# Minpp1, Multiple inositol polyphosphate phosphatase 1, Rattus norvegicus

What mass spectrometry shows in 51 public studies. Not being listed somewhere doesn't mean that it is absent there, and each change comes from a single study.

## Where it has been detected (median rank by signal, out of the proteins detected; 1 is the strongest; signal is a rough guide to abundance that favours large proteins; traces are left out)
• urine	#220 of 1900 (1 study)
• RCS cells	#490 of 3400 (1 study)
• cerebrospinal fluid	#290 of 730 (2 studies, 280 to 300)
• R28 cells	#720 of 4200 (1 study)
• bronchoalveolar lavage fluid	#470 of 1100 (1 study)
• INS-1 832/13 cells	#880 of 3200 (1 study)
• cultured neuronal cells	#1300 of 6300 (1 study)
• INS-1E cells	#1400 of 6300 (2 studies, 1100 to 1600)
• astrocytes	#1100 of 3700 (1 study)
• neurointermediate lobe of pituitary	#1700 of 7400 (2 studies, 850 to 2600)
• primitive heart tube	#1800 of 7100 (1 study)
• ovary	#1200 of 2400 (1 study)
• cardiac fibroblasts	#1300 of 2800 (1 study)
• heart primordium	#2200 of 7200 (1 study)
• blood	#940 of 1400 (1 study)
• lung	#2200 of 7600 (2 studies, 1100 to 3300)
• cardiomyocyte-neuron co-culture	#1400 of 2500 (1 study)
• lateral septum	#1700 of 3800 (1 study)
• right atrium	#2200 of 5700 (1 study)
• oligodendrocyte precursor cells	#1700 of 3400 (1 study)
• left atrium	#2300 of 5600 (1 study)
• glomerulus	#2400 of 6200 (1 study)
• cardiomyocytes	#1900 of 3500 (2 studies, 1600 to 2200)
• PC12 cells	#2000 of 3900 (1 study)
• bone marrow mesenchymal stromal cells	#2800 of 7300 (1 study)
• right ventricle	#2500 of 5300 (1 study)
• left ventricle	#2600 of 5400 (1 study)
• spinal cord	#2900 of 7100 (1 study)
• kidney tubules	#2700 of 5900 (1 study)
• atrial cardiomyocytes	#2400 of 4400 (1 study)
• prostate	#2200 of 3900 (1 study)
• heart	#2500 of 4500 (6 studies, 1100 to 3000)
• Sertoli cells	#2500 of 4400 (1 study)
• liver	#2300 of 3500 (1 study)
• submandibular gland	#2800 of 4700 (1 study)
• INS-1 cells	#3300 of 5000 (1 study)
• kidney	#3500 of 5100 (5 studies, 1800 to 4300)
• hippocampus	#4600 of 8000 (3 studies, 3000 to 4800)
• frontal cortex	#4300 of 6700 (1 study)

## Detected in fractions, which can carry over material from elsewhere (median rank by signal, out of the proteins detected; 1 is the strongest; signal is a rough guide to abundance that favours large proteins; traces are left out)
• C6 cells, culture medium	#150 of 630 (1 study)
• cultured neuronal cells, culture medium	#470 of 2900 (1 study)
• INS-1E cells, membranes	#920 of 9300 (1 study)
• INS-1E cells, nucleus	#2200 of 9300 (1 study)

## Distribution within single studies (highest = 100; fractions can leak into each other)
• tumor cell spheroids 100, angiotumoroids 53, microvascular fragment spheroids 43
• fractions of INS-1E cells: membranes 100, whole 50, nucleus 35, cytoplasm 4

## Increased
• pregnancy (day 18 of gestation) vs non-pregnant [liver of adult female Wistar rats]: 1.7x (n=7)
• cryoapplication spinal cord injury site vs intact (15 h) [spinal cord of adult Sprague-Dawley rats]: 2.1x (n=2)

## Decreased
• angiotumoroid (tumor cells plus microvascular fragments) vs tumor cell spheroid [angiotumoroids of primary rat breast tumor cells co-cultured with adipose-derived microvascular fragments in low-attachment culture vs spheroids of primary rat breast tumor cells grown in low-attachment culture]: 1.9x (n=4)
• thapsigargin 200 nM (16 h) vs untreated [rat INS-1E insulinoma cells]: 2.9x (n=2)
• thapsigargin 200 nM (24 h) vs untreated [rat INS-1E insulinoma cells]: 2.8x (n=2)

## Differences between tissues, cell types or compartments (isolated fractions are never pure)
• defect callus with scaffold vs contralateral bone, non-diabetic rats, 21 days [femoral bone tissue of rats]: 1.3x lower (n=4)
• defect callus with scaffold vs contralateral bone, diabetic rats, 21 days [femoral bone tissue of rats]: 1.4x lower (n=4)
• cytoplasm vs total lysate [Rattus norvegicus INS-1E cells]: 14x lower (n=3)
• membrane fraction vs total lysate [Rattus norvegicus INS-1E cells]: 1.6x higher (n=3)
• skeletal muscle vs heart [Rattus norvegicus]: 2.7x higher (n=8, technical repeats)